## Cricetulus griseus I79_007989 (Farnesyl pyrophosphate synthase)

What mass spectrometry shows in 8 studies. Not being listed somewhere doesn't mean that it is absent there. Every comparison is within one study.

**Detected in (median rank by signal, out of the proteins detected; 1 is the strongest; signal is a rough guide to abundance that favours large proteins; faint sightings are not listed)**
* CHO cells | rank 48 of 1100 (1 study)
* CHO-K1 cells | rank 140 of 3000 (5 studies, 80 to 660)
* CHO-K1GS cells | rank 340 of 4700 (1 study)

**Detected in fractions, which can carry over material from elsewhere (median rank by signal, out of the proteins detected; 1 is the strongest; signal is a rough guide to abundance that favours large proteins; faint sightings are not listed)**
* CHO cells, subcellular fractions pooled | rank 250 of 4600 (1 study)
* CHO cells, culture medium | rank 340 of 1400 (1 study)